B''ALPHA Serine/threonine protein phosphatase 2A regulatory subunit B''alpha, Arabidopsis thaliana

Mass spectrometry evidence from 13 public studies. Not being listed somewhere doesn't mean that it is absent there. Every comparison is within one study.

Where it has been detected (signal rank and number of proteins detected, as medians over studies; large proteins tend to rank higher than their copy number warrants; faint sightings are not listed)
- seed — #1600 of 7800 (1 study)
- leaf epidermis (Arabidopsis thaliana with Fusarium graminearum) — #1500 of 3600 (1 study)
- shoot — #2300 of 6000 (3 studies, 1600 to 3700)
- leaf epidermis — #2100 of 3700 (1 study)
- cell suspension culture — #2500 of 4800 (1 study)
- whole plant — #3500 of 7700 (2 studies, 2600 to 4500)
- root — #3300 of 6600 (5 studies, 1700 to 3900)
- seedling — #3300 of 6100 (3 studies, 2400 to 4400)

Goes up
- Arabidopsis thaliana plants | carbon starvation vs control with carbon, in atg5 knockout | 1.6-fold (n=4)

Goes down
- seedlings of Arabidopsis thaliana Col-0 | gun1-101 clpc1 double mutant (20 days) vs wild type (11 days) | 2.5-fold (n=3)